**CD81 (Tetraspanin) in Canis lupus [F1PB66]**

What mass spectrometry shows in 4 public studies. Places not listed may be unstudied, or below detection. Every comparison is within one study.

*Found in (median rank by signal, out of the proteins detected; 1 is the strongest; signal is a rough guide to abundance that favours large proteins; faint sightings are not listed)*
endothelial colony-forming cells; rank 680 of 7200 (1 study)

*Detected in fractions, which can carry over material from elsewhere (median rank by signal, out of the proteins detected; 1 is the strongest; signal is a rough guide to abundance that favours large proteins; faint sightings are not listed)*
dog uterine stromal cells, extracellular vesicles; rank 94 of 2200 (1 study)
cerebrospinal fluid, extracellular vesicles; rank 76 of 1300 (1 study)
cerebrospinal fluid, SEC fraction 4; rank 150 of 1100 (1 study)
MDCK cells, extracellular vesicles; rank 140 of 570 (1 study)
cerebrospinal fluid, SEC fraction 5; rank 230 of 1200 (1 study)

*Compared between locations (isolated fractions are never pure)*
pooled cerebrospinal fluid from dogs | SEC fraction 3 vs SEC fraction 4 | 2.5x higher (n=3)
pooled cerebrospinal fluid from dogs | SEC fraction 3 vs SEC fraction 5 | 6.5x higher (n=3)